**Uncharacterized protein (TGGT1_219690), Toxoplasma gondii**

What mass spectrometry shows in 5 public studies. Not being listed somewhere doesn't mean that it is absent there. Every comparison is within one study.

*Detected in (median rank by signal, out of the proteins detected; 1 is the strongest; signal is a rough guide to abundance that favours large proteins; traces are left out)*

cultured cells	rank 610 of 2600 (1 study)
tachyzoites	rank 1300 of 4400 (3 studies, 970 to 1800)

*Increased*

Toxoplasma gondii infection vs uninfected [cultured human cells]: quantified only in infected (n=6)